# Chlorocebus sabaeus NSE2 (MMS21) homolog, SMC5-SMC6 complex SUMO ligase (NSMCE2)

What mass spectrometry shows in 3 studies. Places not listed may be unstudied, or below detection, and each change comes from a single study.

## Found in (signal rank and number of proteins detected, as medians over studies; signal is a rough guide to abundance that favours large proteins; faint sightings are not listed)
• Vero E6 cells — #2700 of 5100 (2 studies, 2600 to 2800)
• Vero E6 cells (Chlorocebus sabaeus with Severe acute respiratory syndrome coronavirus 2) — #3000 of 5200 (2 studies, 2700 to 3300)
• COS-7 cells — #5300 of 7900 (1 study)